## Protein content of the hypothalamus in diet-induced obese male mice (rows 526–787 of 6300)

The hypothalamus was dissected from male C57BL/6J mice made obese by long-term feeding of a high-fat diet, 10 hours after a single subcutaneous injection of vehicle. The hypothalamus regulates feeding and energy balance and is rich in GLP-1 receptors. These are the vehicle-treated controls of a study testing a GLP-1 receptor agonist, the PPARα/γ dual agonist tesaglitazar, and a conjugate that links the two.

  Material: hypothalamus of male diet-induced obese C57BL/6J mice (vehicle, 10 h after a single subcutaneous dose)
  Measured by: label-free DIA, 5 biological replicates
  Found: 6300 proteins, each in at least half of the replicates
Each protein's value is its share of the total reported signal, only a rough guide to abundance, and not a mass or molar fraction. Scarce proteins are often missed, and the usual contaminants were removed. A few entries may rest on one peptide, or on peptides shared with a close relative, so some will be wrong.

| rank | gene name | accession | name | abundance (ppm) |
| --- | --- | --- | --- | --- |
| 526 | Nploc4 | P60670 | Nuclear protein localization protein 4 homolog | 260 |
| 527 | Hsd17b10 | A2AFQ2 | Isoform of O08756, 3-hydroxyacyl-CoA dehydrogenase type-2 | 260 |
| 528 | Pfkl | P12382 | ATP-dependent 6-phosphofructokinase, liver type | 260 |
| 529 | Psmd2 | Q8VDM4 | 26S proteasome non-ATPase regulatory subunit 2 | 260 |
| 530 | Ttr | P07309 | Transthyretin | 260 |
| 531 | Aldh1l1 | Q8R0Y6 | Cytosolic 10-formyltetrahydrofolate dehydrogenase | 260 |
| 532 | Actr3 | Q99JY9 | Actin-related protein 3 | 260 |
| 533 | Hint1 | P70349 | Adenosine 5'-monophosphoramidase HINT1 | 260 |
| 534 | Gm20441 | G3UYJ7 | Protein Gm20441 | 250 |
| 535 | Fasn | P19096 | Fatty acid synthase | 250 |
| 536 | Tpp2 | Q64514 | Tripeptidyl-peptidase 2 | 250 |
| 537 | Ap2a2 | P17427 | AP-2 complex subunit alpha-2 | 250 |
| 538 | Ppp1r7 | Q3UM45 | Protein phosphatase 1 regulatory subunit 7 | 250 |
| 539 | Aak1 | Q3UHJ0 | AP2-associated protein kinase 1 | 250 |
| 540 | Acsl6 | Q5ICG5 | Isoform of Q91WC3, Long chain acyl-CoA synthetase 6 isoform 3 | 250 |
| 541 | Rpl27a | P14115 | Large ribosomal subunit protein uL15 | 250 |
| 542 | Kif5c | P28738 | Kinesin heavy chain isoform 5C | 250 |
| 543 | Rps20 | P60867 | Small ribosomal subunit protein uS10 | 250 |
| 544 | Add2 | Q9QYB8 | Beta-adducin | 250 |
| 545 | Apoa4 | P06728 | Apolipoprotein A-IV | 250 |
| 546 | Rps19 | Q9CZX8 | Small ribosomal subunit protein eS19 | 250 |
| 547 | Rpl7a | P12970 | Large ribosomal subunit protein eL8 | 250 |
| 548 | Vat1 | Q62465 | Synaptic vesicle membrane protein VAT-1 homolog | 250 |
| 549 | Ighm | P01872 | Immunoglobulin heavy constant mu | 250 |
| 550 | Prkar2b | P31324 | cAMP-dependent protein kinase type II-beta regulatory subunit | 240 |
| 551 | Eef1d | F6ZFU0 | Isoform of P57776, Elongation factor 1-delta | 240 |
| 552 | Hmgn2 | P09602 | Non-histone chromosomal protein HMG-17 | 240 |
| 553 | Akr1a1 | Q9JII6 | Aldo-keto reductase family 1 member A1 | 240 |
| 554 | Por | P37040 | NADPH--cytochrome P450 reductase | 240 |
| 555 | Psmc1 | P62192 | 26S proteasome regulatory subunit 4 | 240 |
| 556 | Apoo | Q9DCZ4 | MICOS complex subunit Mic26 | 240 |
| 557 | Psmb2 | Q9R1P3 | Proteasome subunit beta type-2 | 240 |
| 558 | Acsbg1 | Q99PU5 | Long-chain-fatty-acid--CoA ligase ACSBG1 | 240 |
| 559 | Maoa | Q64133 | Amine oxidase [flavin-containing] A | 240 |
| 560 | Ctsb | P10605 | Cathepsin B | 240 |
| 561 | Txnl1 | Q8CDN6 | Thioredoxin-like protein 1 | 240 |
| 562 | Ppp2r2a | Q6P1F6 | Serine/threonine-protein phosphatase 2A 55 kDa regulatory subunit B alpha isoform | 230 |
| 563 | Ddx39b | Q9Z1N5 | Spliceosome RNA helicase Ddx39b | 230 |
| 564 | Alcam | E9Q3Q6 | Isoform of Q61490, CD166 antigen | 230 |
| 565 | Fga | E9PV24 | Fibrinogen alpha chain | 230 |
| 566 | Acaa2 | Q8BWT1 | 3-ketoacyl-CoA thiolase, mitochondrial | 230 |
| 567 | Idh3g | P70404 | Isocitrate dehydrogenase [NAD] subunit gamma 1, mitochondrial | 230 |
| 568 | Nsfl1c | Q9CZ44 | NSFL1 cofactor p47 | 230 |
| 569 | Vapa | Q9WV55 | Vesicle-associated membrane protein-associated protein A | 230 |
| 570 | Kpnb1 | P70168 | Importin subunit beta-1 | 230 |
| 571 | Lmnb2 | P21619 | Lamin-B2 | 230 |
| 572 | Cldn11 | Q60771 | Claudin-11 | 230 |
| 573 | Idh1 | O88844 | Isocitrate dehydrogenase [NADP] cytoplasmic | 230 |
| 574 | Clta | B1AWD9 | Isoform of O08585, Clathrin light chain A | 230 |
| 575 | Vgf | Q0VGU4 | Neurosecretory protein VGF | 230 |
| 576 | Etfb | Q9DCW4 | Electron transfer flavoprotein subunit beta | 230 |
| 577 | Hnrnpu | Q8VEK3 | Heterogeneous nuclear ribonucleoprotein U | 230 |
| 578 | Ranbp1 | P34022 | Ran-specific GTPase-activating protein | 230 |
| 579 | Bdh1 | Q80XN0 | D-beta-hydroxybutyrate dehydrogenase, mitochondrial | 230 |
| 580 | Arpc1a | Q9R0Q6 | Actin-related protein 2/3 complex subunit 1A | 230 |
| 581 | Syngr3 | Q8R191 | Synaptogyrin-3 | 230 |
| 582 | Sccpdh | Q8R127 | Saccharopine dehydrogenase-like oxidoreductase | 230 |
| 583 | Adam22 | Q9R1V6 | Disintegrin and metalloproteinase domain-containing protein 22 | 230 |
| 584 | Rps15a | P62245 | Small ribosomal subunit protein uS8 | 230 |
| 585 | Acta2 | P62737 | Actin, aortic smooth muscle | 230 |
| 586 | Macroh2a1 | Q9QZQ8 | Core histone macro-H2A.1 | 230 |
| 587 | Praf2 | Q9JIG8 | PRA1 family protein 2 | 230 |
| 588 | Rack1 | P68040 | Small ribosomal subunit protein RACK1 | 220 |
| 589 | Ahi1 | E9QP54 | Isoform of Q8K3E5, Jouberin | 220 |
| 590 | Ivd | Q9JHI5 | Isovaleryl-CoA dehydrogenase, mitochondrial | 220 |
| 591 | Ftl1 | P29391 | Ferritin light chain 1 | 220 |
| 592 | Rpl18 | P35980 | Large ribosomal subunit protein eL18 | 220 |
| 593 | Nectin4 | Q8R007 | Nectin-4 | 220 |
| 594 | Ak3 | Q9WTP7 | GTP:AMP phosphotransferase AK3, mitochondrial | 220 |
| 595 | Ogdhl | E9Q7L0 | Protein Ogdhl | 220 |
| 596 | Cadm4 | Q8R464 | Cell adhesion molecule 4 | 220 |
| 597 | Cdk5 | P49615 | Cyclin-dependent kinase 5 | 220 |
| 598 | Flot1 | O08917 | Flotillin-1 | 220 |
| 599 | Atl1 | Q8BH66 | Atlastin-1 | 220 |
| 600 | Khsrp | Q3U0V1 | Far upstream element-binding protein 2 | 220 |
| 601 | Aars1 | Q8BGQ7 | Alanine--tRNA ligase, cytoplasmic | 220 |
| 602 | Rps6 | P62754 | Small ribosomal subunit protein eS6 | 210 |
| 603 | Septin3 | Q9Z1S5 | Neuronal-specific septin-3 | 210 |
| 604 | Dmtn | Q9WV69 | Dematin | 210 |
| 605 | Timm10 | P62073 | Mitochondrial import inner membrane translocase subunit Tim10 | 210 |
| 606 | Bpifa1 | P97361 | BPI fold-containing family A member 1 | 210 |
| 607 | Napg | Q9CWZ7 | Gamma-soluble NSF attachment protein | 210 |
| 608 | Akr1b1 | P45376 | Aldo-keto reductase family 1 member B1 | 210 |
| 609 | Suclg1 | Q9WUM5 | Succinate--CoA ligase [ADP/GDP-forming] subunit alpha, mitochondrial | 210 |
| 610 | Tmod2 | Q9JKK7 | Tropomodulin-2 | 210 |
| 611 | Sptbn2 | Q68FG2 | Protein Sptbn2 | 210 |
| 612 | Ppp1cc | P63087 | Serine/threonine-protein phosphatase PP1-gamma catalytic subunit | 210 |
| 613 | Atxn10 | P28658 | Ataxin-10 | 210 |
| 614 | Ermn | Q5EBJ4 | Ermin | 210 |
| 615 | Hibadh | Q99L13 | 3-hydroxyisobutyrate dehydrogenase, mitochondrial | 210 |
| 616 | Cpe | Q00493 | Carboxypeptidase E | 210 |
| 617 | Park7 | Q99LX0 | Parkinson disease protein 7 homolog | 210 |
| 618 | Vps35 | Q9EQH3 | Vacuolar protein sorting-associated protein 35 | 210 |
| 619 | Epb41l2 | O70318 | Band 4.1-like protein 2 | 210 |
| 620 | Atp1b3 | P97370 | Sodium/potassium-transporting ATPase subunit beta-3 | 210 |
| 621 | Cd47 | Q61735 | Leukocyte surface antigen CD47 | 210 |
| 622 | Cct4 | P80315 | T-complex protein 1 subunit delta | 210 |
| 623 | Ppp1ca | P62137 | Serine/threonine-protein phosphatase PP1-alpha catalytic subunit | 210 |
| 624 | Myo6 | Q64331 | Unconventional myosin-VI | 210 |
| 625 | Rab1b | Q9D1G1 | Ras-related protein Rab-1B | 210 |
| 626 | Rps3 | P62908 | Small ribosomal subunit protein uS3 | 200 |
| 627 | Hadh | Q61425 | Hydroxyacyl-coenzyme A dehydrogenase, mitochondrial | 200 |
| 628 | Pgd | Q9DCD0 | 6-phosphogluconate dehydrogenase, decarboxylating | 200 |
| 629 | Pcbp1 | P60335 | Poly(rC)-binding protein 1 | 200 |
| 630 | Hnrnph1 | O35737 | Heterogeneous nuclear ribonucleoprotein H | 200 |
| 631 | Lin7c | O88952 | Protein lin-7 homolog C | 200 |
| 632 | Cadps | Q80TJ1 | Calcium-dependent secretion activator 1 | 200 |
| 633 | Slc25a18 | Q9DB41 | Mitochondrial glutamate carrier 2 | 200 |
| 634 | Capn2 | O08529 | Calpain-2 catalytic subunit | 200 |
| 635 | Slc25a22 | Q9D6M3 | Mitochondrial glutamate carrier 1 | 200 |
| 636 | Rpl10a | P53026 | Large ribosomal subunit protein uL1 | 200 |
| 637 | Ndufv2 | Q9D6J6 | NADH dehydrogenase [ubiquinone] flavoprotein 2, mitochondrial | 200 |
| 638 | Rpl35 | Q6ZWV7 | Large ribosomal subunit protein uL29 | 200 |
| 639 | Stx1a | O35526 | Syntaxin-1A | 200 |
| 640 | Kif2a | P28740 | Kinesin-like protein KIF2A | 200 |
| 641 | Bcas1 | Q80YN3 | Breast carcinoma-amplified sequence 1 homolog | 200 |
| 642 | Endod1 | Q8C522 | Endonuclease domain-containing 1 protein | 200 |
| 643 | Ehd1 | Q9WVK4 | EH domain-containing protein 1 | 200 |
| 644 | Pafah1b3 | Q61205 | Platelet-activating factor acetylhydrolase IB subunit alpha1 | 200 |
| 645 | Bsn | O88737 | Protein bassoon | 200 |
| 646 | Nudt3 | Q9JI46 | Diphosphoinositol polyphosphate phosphohydrolase 1 | 200 |
| 647 | Nt5c | Q9JM14 | 5'(3')-deoxyribonucleotidase, cytosolic type | 200 |
| 648 | Acyp1 | P56376 | Acylphosphatase-1 | 200 |
| 649 | Sv2b | Q8BG39 | Synaptic vesicle glycoprotein 2B | 190 |
| 650 | Plxna4 | Q80UG2 | Plexin-A4 | 190 |
| 651 | Nckap1 | P28660 | Nck-associated protein 1 | 190 |
| 652 | Spr | Q64105 | Sepiapterin reductase | 190 |
| 653 | Nedd8 | P29595 | Ubiquitin-like protein NEDD8 | 190 |
| 654 | Hnrnpa0 | Q9CX86 | Heterogeneous nuclear ribonucleoprotein A0 | 190 |
| 655 | Eif5a | P63242 | Eukaryotic translation initiation factor 5A-1 | 190 |
| 656 | Arl6ip1 | Q9JKW0 | ADP-ribosylation factor-like protein 6-interacting protein 1 | 190 |
| 657 | Pabpc2 | Q62029 | Polyadenylate-binding protein | 190 |
| 658 | Cox5a | P12787 | Cytochrome c oxidase subunit 5A, mitochondrial | 190 |
| 659 | Rplp0 | P14869 | Large ribosomal subunit protein uL10 | 190 |
| 660 | Cul3 | Q9JLV5 | Cullin-3 | 190 |
| 661 | Acly | Q3V117 | Isoform of Q91V92, ATP-citrate synthase | 190 |
| 662 | Gdap1 | O88741 | Ganglioside-induced differentiation-associated protein 1 | 190 |
| 663 | Capns1 | O88456 | Calpain small subunit 1 | 190 |
| 664 | Ndufb8 | Q9D6J5 | NADH dehydrogenase [ubiquinone] 1 beta subcomplex subunit 8, mitochondrial | 190 |
| 665 | Cntnap1 | O54991 | Contactin-associated protein 1 | 190 |
| 666 | Rab18 | P35293 | Ras-related protein Rab-18 | 190 |
| 667 | Hpx | Q91X72 | Hemopexin | 190 |
| 668 | Srsf1 | Q6PDM2 | Serine/arginine-rich splicing factor 1 | 190 |
| 669 | Eef1b | O70251 | Elongation factor 1-beta | 190 |
| 670 | Diap1 | E9PV41 | Isoform of O08808, Protein diaphanous homolog 1 | 190 |
| 671 | Hap1 | O35668 | Huntingtin-associated protein 1 | 190 |
| 672 | Cttn | Q60598 | Src substrate cortactin | 190 |
| 673 | Prepl | Q8C167 | Prolyl endopeptidase-like | 190 |
| 674 | Pak1 | G5E884 | Isoform of O88643, Non-specific serine/threonine protein kinase | 190 |
| 675 | Ahsa1 | Q8BK64 | Activator of 90 kDa heat shock protein ATPase homolog 1 | 190 |
| 676 | Epdr1 | Q99M71 | Mammalian ependymin-related protein 1 | 190 |
| 677 | Acp1 | Q9D358 | Low molecular weight phosphotyrosine protein phosphatase | 190 |
| 678 | Rps13 | P62301 | Small ribosomal subunit protein uS15 | 190 |
| 679 | Npm1 | Q61937 | Nucleophosmin | 190 |
| 680 | Map1lc3a | Q91VR7 | Microtubule-associated protein 1 light chain 3 alpha | 190 |
| 681 | Dlg1 | Q811D0 | Disks large homolog 1 | 180 |
| 682 | Pabpc1 | P29341 | Polyadenylate-binding protein 1 | 180 |
| 683 | Ndufs4 | Q9CXZ1 | NADH dehydrogenase [ubiquinone] iron-sulfur protein 4, mitochondrial | 180 |
| 684 | Dnajc6 | Q80TZ3 | Auxilin | 180 |
| 685 | Ndrg1 | Q62433 | Protein NDRG1 | 180 |
| 686 | Crym | O54983 | Ketimine reductase mu-crystallin | 180 |
| 687 | Gdap1l1 | Q8VE33 | Ganglioside-induced differentiation-associated protein 1-like 1 | 180 |
| 688 | Csnk1d | Q9DC28 | Casein kinase I isoform delta | 180 |
| 689 | Ndufb3 | Q9CQZ6 | NADH dehydrogenase [ubiquinone] 1 beta subcomplex subunit 3 | 180 |
| 690 | Camkmt | Q3U2J5 | Calmodulin-lysine N-methyltransferase | 180 |
| 691 | Cd9 | P40240 | CD9 antigen | 180 |
| 692 | Rap2b | P61226 | Ras-related protein Rap-2b | 180 |
| 693 | Elavl1 | P70372 | ELAV-like protein 1 | 180 |
| 694 | Lbhd2 | G3UW55 | LBH domain containing 2 | 180 |
| 695 | Cacna2d1 | O08532 | Voltage-dependent calcium channel subunit alpha-2/delta-1 | 180 |
| 696 | Palm | Q9Z0P4 | Paralemmin-1 | 180 |
| 697 | Tspan2 | Q922J6 | Tetraspanin-2 | 180 |
| 698 | Sar1a | Q99JZ4 | Isoform of P36536, GTP-binding protein SAR1a | 180 |
| 699 | Cops8 | Q8VBV7 | COP9 signalosome complex subunit 8 | 180 |
| 700 | Rpl7 | P14148 | Large ribosomal subunit protein uL30 | 180 |
| 701 | Lin7a | Q8JZS0 | Protein lin-7 homolog A | 180 |
| 702 | Clasp1 | A0A087WNW8 | Isoform of Q80TV8, CLIP-associating protein 1 | 180 |
| 703 | Rtn3 | Q9ES97 | Reticulon-3 | 180 |
| 704 | Sult4a1 | P63046 | Sulfotransferase 4A1 | 180 |
| 705 | Aldh7a1 | Q9DBF1 | Alpha-aminoadipic semialdehyde dehydrogenase | 180 |
| 706 | Sh3bgrl | Q9JJU8 | Adapter Sh3bgrl | 170 |
| 707 | Ppa1 | Q9D819 | Inorganic pyrophosphatase | 170 |
| 708 | Vps29 | Q9QZ88 | Vacuolar protein sorting-associated protein 29 | 170 |
| 709 | Rab3c | P62823 | Ras-related protein Rab-3C | 170 |
| 710 | Pnpo | Q91XF0 | Pyridoxine-5'-phosphate oxidase | 170 |
| 711 | Psmc2 | P46471 | 26S proteasome regulatory subunit 7 | 170 |
| 712 | Eci1 | P42125 | Enoyl-CoA delta isomerase 1, mitochondrial | 170 |
| 713 | Sncb | Q91ZZ3 | Beta-synuclein | 170 |
| 714 | Rgs7 | A0A0A6YW36 | Isoform of O54829, Regulator of G-protein-signaling 7 | 170 |
| 715 | Camk2d | Q6PHZ2 | Calcium/calmodulin-dependent protein kinase type II subunit delta | 170 |
| 716 | Adam23 | Q9R1V7 | Disintegrin and metalloproteinase domain-containing protein 23 | 170 |
| 717 | Dctn1 | O08788 | Dynactin subunit 1 | 170 |
| 718 | Itsn1 | Q9Z0R4 | Intersectin-1 | 170 |
| 719 | Arfgap1 | V9GWV1 | Isoform of Q9EPJ9, ADP-ribosylation factor GTPase-activating protein 1 | 170 |
| 720 | Mt1 | P02802 | Metallothionein-1 | 170 |
| 721 | Gphn | Q8BUV3 | Gephyrin | 170 |
| 722 | Sfxn2 | Q925N2 | Sideroflexin-2 | 170 |
| 723 | Ctbp2 | Q91YZ2 | Isoform of P56546, C-terminal binding protein 2, isoform CRA_b | 170 |
| 724 | Ndufv3 | Q3U422 | Isoform of Q8BK30, NADH dehydrogenase [ubiquinone] flavoprotein 3, mitochondrial | 170 |
| 725 | Psip1 | Q99JF8 | PC4 and SFRS1-interacting protein | 170 |
| 726 | Rpsa | P14206 | Small ribosomal subunit protein uS2 | 170 |
| 727 | Gnas | P63094 | Guanine nucleotide-binding protein G(s) subunit alpha isoforms short | 170 |
| 728 | Prkar2a | A0A0A6YX73 | Isoform of P12367, cAMP-dependent protein kinase type II-alpha regulatory subunit | 170 |
| 729 | Slc8a1 | Q68FL0 | Isoform of P70414, Slc8a1 protein | 170 |
| 730 | Eloc | P83940 | Elongin-C | 170 |
| 731 | Sacm1l | Q9EP69 | Phosphatidylinositol-3-phosphatase SAC1 | 170 |
| 732 | Tmem65 | Q4VAE3 | Transmembrane protein 65 | 170 |
| 733 | Pgp | Q8CHP8 | Glycerol-3-phosphate phosphatase | 170 |
| 734 | Glod4 | Q9CPV4 | Glyoxalase domain-containing protein 4 | 170 |
| 735 | Nap1l4 | Q78ZA7 | Nucleosome assembly protein 1-like 4 | 170 |
| 736 | Lamb2 | Q61292 | Laminin subunit beta-2 | 170 |
| 737 | Gna13 | P27601 | Guanine nucleotide-binding protein subunit alpha-13 | 170 |
| 738 | Atp6v1f | Q9D1K2 | V-type proton ATPase subunit F | 160 |
| 739 | Nras | P08556 | GTPase NRas | 160 |
| 740 | Ap3b2 | Q9JME5 | AP-3 complex subunit beta-2 | 160 |
| 741 | Adh5 | P28474 | Alcohol dehydrogenase class-3 | 160 |
| 742 | Mapre2 | Q8R001 | Microtubule-associated protein RP/EB family member 2 | 160 |
| 743 | Tpt1 | P63028 | Translationally-controlled tumor protein | 160 |
| 744 | Rps4x | P62702 | Small ribosomal subunit protein eS4 | 160 |
| 745 | Pdia6 | Q3TML0 | Isoform of Q922R8, Protein disulfide-isomerase A6 | 160 |
| 746 | Sparcl1 | P70663 | SPARC-like protein 1 | 160 |
| 747 | Camkv | Q3UHL1 | CaM kinase-like vesicle-associated protein | 160 |
| 748 | Col4a1 | P02463 | Collagen alpha-1(IV) chain | 160 |
| 749 | Pcx | E9QPD7 | Isoform of Q05920, Pyruvate carboxylase | 160 |
| 750 | Myl6 | Q60605 | Myosin light polypeptide 6 | 160 |
| 751 | Caskin1 | Q6P9K8 | Caskin-1 | 160 |
| 752 | Hnrnpl | Q8R081 | Heterogeneous nuclear ribonucleoprotein L | 160 |
| 753 | Nherf1 | P70441 | Na(+)/H(+) exchange regulatory cofactor NHE-RF1 | 160 |
| 754 | Dmxl2 | Q8BPN8 | DmX-like protein 2 | 160 |
| 755 | Actn4 | P57780 | Alpha-actinin-4 | 160 |
| 756 | Rph3a | P47708 | Rabphilin-3A | 160 |
| 757 | Septin11 | Q8C1B7 | Septin-11 | 160 |
| 758 | Psmc6 | P62334 | 26S proteasome regulatory subunit 10B | 160 |
| 759 | Gsn | P13020 | Gelsolin | 160 |
| 760 | Gpm6b | P35803 | Neuronal membrane glycoprotein M6-b | 160 |
| 761 | Mt3 | P28184 | Metallothionein-3 | 160 |
| 762 | Afg3l2 | Q8JZQ2 | Mitochondrial inner membrane m-AAA protease component AFG3L2 | 160 |
| 763 | Slc2a3 | P32037 | Solute carrier family 2, facilitated glucose transporter member 3 | 160 |
| 764 | Tmsb10 | Q6ZWY8 | Thymosin beta-10 | 160 |
| 765 | Gpd1l | Q3ULJ0 | Glycerol-3-phosphate dehydrogenase 1-like protein | 160 |
| 766 | L1cam | Q6PGJ3 | Isoform of P11627, L1 cell adhesion molecule | 160 |
| 767 | Sgip1 | Q8VD37 | SH3-containing GRB2-like protein 3-interacting protein 1 | 160 |
| 768 | Fahd2a | Q3TC72 | Oxaloacetate tautomerase Fahd2a, mitochondrial | 160 |
| 769 | Ctsd | P18242 | Cathepsin D | 160 |
| 770 | Prxl2b | Q9DB60 | Prostamide/prostaglandin F synthase | 160 |
| 771 | Agfg1 | Q8K2K6 | Arf-GAP domain and FG repeat-containing protein 1 | 160 |
| 772 | Wars1 | P32921 | Tryptophan--tRNA ligase, cytoplasmic | 160 |
| 773 | Fbxo2 | Q80UW2 | F-box only protein 2 | 160 |
| 774 | Kif5b | Q61768 | Kinesin-1 heavy chain | 160 |
| 775 | Psmb6 | Q60692 | Proteasome subunit beta type-6 | 160 |
| 776 | Map4 | A0A0G2JDN7 | Isoform of P27546, Microtubule-associated protein 4 | 160 |
| 777 | Sumo2/Sumo3 | P61957 | Small ubiquitin-related modifier 2 | 160 |
| 778 | Arpc5 | Q9CPW4 | Actin-related protein 2/3 complex subunit 5 | 160 |
| 779 | Abcb8 | Q9CXJ4 | Mitochondrial potassium channel ATP-binding subunit | 160 |
| 780 | Ncl | P09405 | Nucleolin | 160 |
| 781 | Fabp3 | P11404 | Fatty acid-binding protein, heart | 160 |
| 782 | Rab5a | Q9CQD1 | Ras-related protein Rab-5A | 160 |
| 783 | Cmtm4 | Q8CJ61 | CKLF-like MARVEL transmembrane domain-containing protein 4 | 160 |
| 784 | Rps14 | P62264 | Small ribosomal subunit protein uS11 | 160 |
| 785 | Ola1 | Q9CZ30 | Obg-like ATPase 1 | 160 |
| 786 | Cap2 | Q9CYT6 | Adenylyl cyclase-associated protein 2 | 150 |
| 787 | Sars | Q8C483 | Isoform of P26638, Serine--tRNA ligase, cytoplasmic | 150 |